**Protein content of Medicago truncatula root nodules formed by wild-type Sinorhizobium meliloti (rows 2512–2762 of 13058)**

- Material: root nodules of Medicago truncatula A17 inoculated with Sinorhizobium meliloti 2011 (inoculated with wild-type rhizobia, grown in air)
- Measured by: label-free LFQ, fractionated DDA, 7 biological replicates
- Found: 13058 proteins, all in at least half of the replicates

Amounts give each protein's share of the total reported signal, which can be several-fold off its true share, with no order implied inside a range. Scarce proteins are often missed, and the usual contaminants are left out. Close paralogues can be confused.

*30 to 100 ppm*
- 11405197 Transducin/WD40 repeat protein [G7LGE3]
- 11405498 Glutathione S-transferase, amino-terminal domain protein [B7FN12]
- 11406450 Fasciclin-like arabinogalactan protein [G7JPF4]
- 11406605 Histone acetyltransferase type B catalytic subunit, putative [G7KGV7]
- 11407974 Cytidine/deoxycytidylate deaminase family protein [G7I7E4]
- 11408229 Glutamyl-tRNA(Gln) amidotransferase subunit B, chloroplastic/mitochondrial [G7K0I2]
- 11408831 COP9 signalosome complex subunit-like protein [G7KNL3]
- 11409952 ATP-dependent Clp protease proteolytic subunit [G7K6U0]
- 11410247 Disease-resistance response protein [G7IMY7]
- 11410343 Trafficking protein particle complex subunit [B7FMS6]
- 11410381 Putative SUN domain-containing protein [G7L6W7]
- 11410429 Putative tripeptidyl-peptidase II [G7JCT4]
- 11410649 NAD(P)H:quinone oxidoreductase, type IV protein [G7KC69]
- 11410827 Eukaryotic translation initiation factor 2 EIF2-gamma-II [G7ITF1]
- 11410839 Casein kinase [G7JCT7]
- 11410948 Glycosyltransferase [Q5IFH7]
- 11410998 26S proteasome non-ATPase regulatory subunit 5 [G7LDS0]
- 11411049 Fumarylacetoacetase [Q2HT34]
- 11411085 Putative pyroglutamyl-peptidase I [G7IAA5]
- 11411561 Plant-specific B3-DNA-binding domain protein [G7I4K4]
- 11411720 Plant invertase/pectin methylesterase inhibitor [G7JP02]
- 11412473 Complex 1 protein, LYR family protein [G7IF59]
- 11412513 Putative aminoacyltransferase, E1 ubiquitin-activating enzyme [G7KLS4]
- 11413174 Amine oxidase [G7ID65]
- 11415474 Putative ribose-phosphate diphosphokinase [G7JHM7]
- 11415491 DNA-binding protein alba protein [G7L2B5]
- 11415679 Golgi apparatus membrane protein TVP23 [G7I9I7]
- 11416447 Acyl-CoA N-acyltransferase (NAT) family protein [B7FJ76]
- 11418115 Proteasome subunit beta [G7J5I9]
- 11418333 Enoyl-CoA hydratase/isomerase family protein [G7JNX7]
- 11419730 Pyruvate kinase [G7IDV6]
- 11420309 Monocopper oxidase SKS1-like protein [G7IYH4]
- 11420892 Isocitrate dehydrogenase [G7J6B4]
- 11421539 Mago nashi family, integral exon junction complex protein [G7J8K6]
- 11421955 Calmodulin-binding protein [G7JD14]
- 11422286 2-hydroxyisoflavanone dehydratase [G7IE19]
- 11422351 Transcription factor bZIP protein, putative [G7I311]
- 11422615 Import component Toc86/159, G and M domain protein [G7L840]
- 11422996 Putative K domain-containing protein [G7L217]
- 11423461 Glutathione S-transferase, amino-terminal domain protein [Q8H1Y6]
- 11423584 Putative histidine decarboxylase [G7IL92]
- 11424230 DNA-binding storekeeper protein-related transcriptional regulator, putative [G7IK18]
- 11426422 Ribosomal L22e family protein [G7I8Q9]
- 11426959 Iron-regulated ABC transporter ATPase protein [G7LIW2]
- 11426996 Enhanced disease susceptibility protein [G7J622]
- 11427061 Putative xanthoxin dehydrogenase [Q2HUL4]
- 11427568 Eukaryotic translation initiation factor 5 [G7KVA1]
- 11428426 Uncharacterized protein [G7KHJ0]
- 11428920 AT-hook motif nuclear-localized protein [G7KSI4]
- 11429995 Adenylyltransferase and sulfurtransferase MOCS3 [G7K8M6]
- 11430014 Cytochrome C oxidase subunit 5b [G7IMH7]
- 11430286 Papain family cysteine protease [G7JXJ7]
- 11430464 Cleft lip and palate transmembrane protein [G7J2P6]
- 11430941 DEAD-box ATP-dependent RNA helicase-like protein [G7KHJ1]
- 11432388 Phytochrome-associated protein phosphatase type 2C [G7I7K2]
- 11432712 ABC transporter F family-like protein [G7J816]
- 11432996 Glycosyltransferase [G7K384]
- 11433087 3-isopropylmalate dehydrogenase [G7IMC1]
- 11435862 LRR receptor-like kinase [G7K1N3]
- 11436187 Protein phosphatase methylesterase 1 [G7K7W8]
- 11436305 Putative nucleotide-binding alpha-beta plait domain-containing protein [G7JA80]
- 11436814 Glycosyltransferase [G7KUY2]
- 11439453 Pantothenate kinase 2 [G7J5F4]
- 11439526 Xyloglucan endotransglucosylase/hydrolase [Q2HRU5]
- 11439769 Putative PMR5 domain, PC-Esterase, protein trichome birefringence-like 37/38 [G7IKB9]
- 11440592 ATP synthase E chain [G7JL09]
- 11440649 Glycylpeptide N-tetradecanoyltransferase [A2Q693]
- 11440907 O-glycosyl hydrolase family 17 protein [G7JIQ2]
- 11441027 Nod factor-binding lectin-nucleotide phosphohydrolase [G7KZC3]
- 11441647 Ribonucloprotein [B7FKG0]
- 11441773 Muniscin carboxy-terminal mu-like domain protein [G7JVG3]
- 11442690 Putative signal recognition particle, SRP54 subunit, Longin-like domain-containing protein [G7JGN9]
- 11443159 Proteasome subunit beta [G7K3S8]
- 11444847 Putative ubiquilin [G7L9G3]
- 11445246 15 kDa selenoprotein, putative [G7JNL6]
- 11445527 Phosphoinositide phosphatase SAC4 [G7JS42]
- 11446320 Glycerol-3-phosphate acyltransferase [G7LBQ7]
- 25482017 Clathrin interactor EPSIN-like protein [A0A072VD74]
- 25482055 Porin/voltage-dependent anion-selective channel protein [A0A072VEI7]
- 25482111 Glycosyltransferase [A0A072VPP4]
- 25482256 Putative lupus La protein [A0A072VFS9]
- 25483851 GDSL-like lipase/acylhydrolase [A0A072VKA1]
- 25484059 Adenylate kinase [A0A072VJS4]
- 25484565 Hop-interacting protein THI002 [A0A072VLP9]
- 25484921 Carboxypeptidase [A0A072VPZ7]
- 25484926 Glycerol-3-phosphate dehydrogenase [A0A072VNA3]
- 25485063 NAD(P)-binding rossmann-fold protein [A0A072VNU0]
- 25485480 Putative alpha,alpha-trehalose-phosphate synthase (UDP-forming), Trehalose-phosphatase [A0A072VRW8]
- 25485608 D-glycerate dehydrogenase/hydroxypyruvate reductase [A0A072VRS6]
- 25486233 Putative SEP domain-containing protein [I3T3U9]
- 25487999 Cytochrome P450 family Ent-kaurenoic acid oxidase [G7ZYX3]
- 25488333 NEDD8 ultimate buster-like protein [A0A072VIE6]
- 25489041 GrpE protein homolog [A0A072UXX1]
- 25489346 NAD(P)-binding rossmann-fold protein [A0A072UY64]
- 25489396 Myosin heavy chain-like protein, putative [A0A072UZB2]
- 25489609 Lung seven transmembrane receptor family protein [A0A072V004]
- 25490220 Mitogen-activated protein kinase [A0A072VDE0]
- 25490324 Calcium-binding EF hand protein [A0A072VDW0]
- 25491121 NADH-cytochrome b5 reductase [G7J636]
- 25491380 Amino-terminal acetyltransferase, putative [A0A072USB6]
- 25491421 CASP-like protein [A0A072UGK7]
- 25491878 Putative transcription factor interactor and regulator CCHC(Zn) family [A0A072UK27]
- 25492726 Glycosyltransferase [A0A072UM15]
- 25493328 60S ribosomal protein L3B [A0A072UNM0]
- 25493385 Double-stranded DNA-binding-like protein [I3T953]
- 25493558 Putative small GTPase superfamily, P-loop containing nucleoside triphosphate hydrolase [A0A072UNZ7]
- 25494151 Cation/H+ exchanger 3 [A0A072UTN1]
- 25494196 DIL domain myosin family protein [A0A072US24]
- 25494677 Flavonol synthase/flavanone 3-hydroxylase [A0A072UPY1]
- 25495136 Sucrase/ferredoxin family protein [A0A072U613]
- 25495271 Phosphoribosylformylglycinamidine synthase [A0A072U5E4]
- 25495542 Plant/F16B3-5 protein [G7ZYK6]
- 25495709 Putative amino acid transporter, transmembrane domain-containing protein [A0A072U700]
- 25495714 Glucose-6-phosphate 1-dehydrogenase [A0A072U7V2]
- 25495841 Dehydrin [I3SGW9]
- 25497037 Activator of Hsp90 ATPase, amino-terminal protein [I3SA30]
- 25497360 Eukaryotic peptide chain release factor subunit 1-3 [A0A072UM30]
- 25498588 Delta-1-pyrroline-5-carboxylate synthase [A0A072U056]
- 25498595 2OG-Fe(II) oxygenase family oxidoreductase [A0A072U060]
- 25498671 Chaperone dnaJ-like protein [A0A072UB64]
- 25499014 Eukaryotic translation initiation factor 3 subunit M [A0A072UCP1]
- 25499471 Late embryogenesis abundant hydroxyproline-rich glycoprotein [A0A072U4E1]
- 25500841 Mitogen-activated protein kinase [A0A072TMU3]
- 25500968 Anion-transporting ATPase [A0A072TNB3]
- 25500994 Dishevelled/Egl-10/leckstrin domain protein [A0A072TQ96]
- 25500995 Histone deacetylase complex subunit SAP18 [G7ZXR9]
- 25502081 PLAC8 family protein [B7FIY1]
- 25502802 Peptide/nitrate transporter plant [A0A072TSL8]
- A0A072TU60 Cationic amino acid transporter-like protein
- A0A072UDF8 Bark storage-like protein
- A0A072UEI2 Calcium-transporting ATPase
- A0A072UJ61 Replication factor C subunit 1
- A0A072UNW8 RmlC-type cupin
- A0A072UPG4 Poly(U)-specific endoribonuclease-B-like protein
- A0A072URQ2 L-isoaspartate O-methyltransferase
- A0A072US32 Class II knotted-like homeobox protein
- A0A072UWF6 Proton-dependent oligopeptide transport family protein
- A0A072UXQ5 DNA-binding bromodomain protein
- A0A072UYC8 Proteasome activator complex subunit-like protein
- A0A072VAN8 Hydroxyacylglutathione hydrolase
- A0A072VAX5 Glycoside hydrolase family 1 protein
- A0A072VCC0 4-coumarate:CoA ligase-like protein
- A0A072VDU0 Peroxidase
- A0A072VEQ0 Integrin-linked kinase family protein
- A0A072VJB3 Glutamate-ammonia ligase-like protein
- A0A072VKL5 S-adenosylmethionine synthase
- A0A072VQG9 Class IV aminotransferase
- A2SXR2 Uricase
- aglE Alpha-glucosides ABC transporter,periplasmic substrate-binding component from Sinorhizobium meliloti
- aglK Alpha-glucosides ABC transporter,ATP binding component from Sinorhizobium meliloti
- ampC Putative exported beta-lactamase from Sinorhizobium meliloti
- Araf1 Alpha-L-arabinofuranosidase [D7RIC7]
- arcC ArcC carbamate kinase from Sinorhizobium meliloti
- betA Choline dehydrogenase CHD oxidoreductase flavoprotein FAD membrane from Sinorhizobium meliloti
- choV Putative choline ABC transporter,ATP-binding component from Sinorhizobium meliloti
- cspA6 CspA6 cold shock protein from Sinorhizobium meliloti
- cvpA Putative colicin V production-like protein from Sinorhizobium meliloti
- fbaB putative fructose-bisphosphate aldolase class I from Sinorhizobium meliloti
- ftsz1 Cell division FtsZ-like protein [Q5JZT9]
- G7I7N4 Chorismate mutase
- G7IHD7 Thioredoxin
- G7ILG6 Secretory carrier-associated membrane protein
- G7INF3 Choline-phosphate cytidylyltransferase
- G7INS2 Plant poly(A)+ RNA export protein
- G7ISM5 Enhancer of mRNA-decapping-like protein
- G7IW34 NADPH:quinone oxidoreductase-like protein
- G7J568 Divalent cation tolerance protein, CutA1 family protein
- G7J6M8 Cysteine-rich receptor-kinase-like protein
- G7J7I4 MCT-like PUA RNA-binding-domain protein
- G7J7Y6 Global transcription factor
- G7JDJ8 NEDD8-activating enzyme E1 regulatory subunit
- G7JHQ5 2OG-Fe(II) oxygenase family oxidoreductase
- G7JIF0 AAA-type ATPase family protein
- G7JS13 Phosphopantothenate-cysteine ligase-like protein
- G7JYP8 Putative DNA helicase
- G7JZX7 Clathrin-adaptor medium chain AP-2
- G7K2C5 Putative major facilitator, sugar transporter, major facilitator superfamily
- G7K710 Serine/threonine-protein phosphatase
- G7K8J5 Ubiquitin-40S ribosomal protein S27a
- G7KCK0 Peroxisomal adenine nucleotide carrier 1
- G7KF15 Putative CRAL-TRIO lipid binding domain, CRAL/TRIO domain-containing protein
- G7KHL7 PWWP domain protein
- G7KKE3 Putative ATPase, AAA-type, core, AAA-type ATPase domain-containing protein
- G7L7J8 Lipoxygenase
- G7LDH0 Dynamin 1E-like protein
- G7LF14 Eukaryotic aspartyl protease family protein
- G7LHY5 Serine/threonine-protein phosphatase
- G7ZWM1 Coiled-coil protein
- glcB putative malate synthase G from Sinorhizobium meliloti
- gsh1 Glutamate-cysteine ligase,GshA from Sinorhizobium meliloti
- hisF putative imidazole glycerol phosphate synthase subunit HisF from Sinorhizobium meliloti
- I3SFH0 DNA replication complex GINS protein PSF2
- ID:35918816 Hypothetical protein from Sinorhizobium meliloti
- ID:35936249 Putative transcriptional regulator from Sinorhizobium meliloti
- ID:35936431 Putative cyclic nucleotide-binding protein from Sinorhizobium meliloti
- ID:35937620 Putative NDP-hexose 3-C-methyltransferase from Sinorhizobium meliloti
- ID:35965506 Putative multidrug-efflux system transmembrane protein from Sinorhizobium meliloti
- ID:35965528 hypothetical protein,slyX family from Sinorhizobium meliloti
- ID:35965683 putative signal peptide protein from Sinorhizobium meliloti
- ID:35965832 putative transmembrane protein from Sinorhizobium meliloti
- ID:35966241 hypothetical protein from Sinorhizobium meliloti
- ID:35966854 hypothetical protein from Sinorhizobium meliloti
- ID:35967257 hypothetical protein from Sinorhizobium meliloti
- ID:35967542 Calcium-binding protein from Sinorhizobium meliloti
- ID:35967773 Putative ATP-binding ABC transporter from Sinorhizobium meliloti
- ID:35968394 Putative acetyltransferase from Sinorhizobium meliloti
- ID:35968421 Conserved hypothetical transmembrane protein,signal peptide from Sinorhizobium meliloti
- ID:35968427 Hypothetical protein from Sinorhizobium meliloti
- ID:35968901 putative transmembrane protein from Sinorhizobium meliloti
- ID:35969145 Putative arginine ABC transporter,periplasmic solute-binding component from Sinorhizobium meliloti
- ID:35973073 Conserved hypothetical transmembrane protein,signal peptide,may be involved in a late step of protoheme IX synthesis from Sinorhizobium meliloti
- ID:35973288 Putative ATP-binding ABC transporter from Sinorhizobium meliloti
- ilvE1 putative branched-chain amino acid aminotransferase from Sinorhizobium meliloti
- mltB1 Membrane-bound lytic murein transglycosylase B from Sinorhizobium meliloti
- MTR_1g073000 Polyadenylate-binding protein II [B7FI95]
- MTR_1g088480 UDP-glucuronic acid decarboxylase-like protein [G7IF53]
- MTR_2g009690 Dynamin 3A-like protein [G7IS66]
- MTR_2g076490 Epidermis-specific secreted EP1-like glycoprotein [G7IH57]
- MTR_2g095210 ATPase, AAA-type, CDC48 protein [A0A072VC98]
- MTR_3g052100 Nodule Cysteine-Rich (NCR) secreted peptide [G7IY11]
- MTR_3g062590 LRR receptor-like kinase [G7IV56]
- MTR_3g108360 Zinc finger protein, putative [G7JCA1]
- MTR_4g005900 RNA recognition motif [G7JVK2]
- MTR_5g056185 Late nodulin [A7KH65]
- MTR_6g043380 Nodule Cysteine-Rich (NCR) secreted peptide [A0A072U9H6]
- MTR_6g445080 Nodule Cysteine-Rich (NCR) secreted peptide [A0A072U9K0]
- MTR_7g077350 Trypsin inhibitor, putative [G7L4L8]
- MTR_7g108810 Pre-mRNA-splicing factor SF2-like protein [G7KRW9]
- MTR_7g110640 Protein transport protein SEC23 [G7KUM1]
- MTR_8g009640 Multidrug resistance protein ABC transporter family protein [A0A072TLA4]
- MTR_8g020290 Disease resistance protein (TIR-NBS-LRR class), putative [G7L6R9]
- MTR_8g024050 Soluble inorganic pyrophosphatase [A0A072TMB0]
- MTR_8g027900 Pmr5/Cas1p GDSL/SGNH-like acyl-esterase family protein [A0A072TMF7]
- MTR_8g038990 DNA-directed RNA polymerase subunit [G7LG09]
- MTR_8g075330 Alpha-mannosidase [G7LB83]
- MTR_8g089342 Cationic amino acid transporter [A0A072TV27]
- mttB1 Putative trimethylamine methyltransferase from Sinorhizobium meliloti
- murB putative UDP-N-acetylenolpyruvoylglucosamine reductase from Sinorhizobium meliloti
- ndh Putative NADH dehydrogenase transmembrane protein from Sinorhizobium meliloti
- polA putative DNA polymerase I from Sinorhizobium meliloti
- potF putative putrescine-binding periplasmic protein from Sinorhizobium meliloti
- ptsP putative phosphoenolpyruvate phosphotransferase PtsP (enzyme I-NTR) from Sinorhizobium meliloti
- rnd1 putative ribonuclease D from Sinorhizobium meliloti
- rpsT 30S ribosomal protein S20 from Sinorhizobium meliloti
- rsmC putative ribosomal RNA small subunit methyltransferase C from Sinorhizobium meliloti
- serC Putative phosphoserine aminotransferase from Sinorhizobium meliloti
- smc Putative chromosome partition protein from Sinorhizobium meliloti
- soxG2 Putative sarcosine oxidase gamma subunit from Sinorhizobium meliloti
- tolC Putative outer membrane secretion protein from Sinorhizobium meliloti
- trmFO Methylenetetrahydrofolate--tRNA-(uracil-5-)- methyltransferase from Sinorhizobium meliloti
- UGT91H12 Putative soyasaponin III rhamnosyltransferase [A0A072UTM6]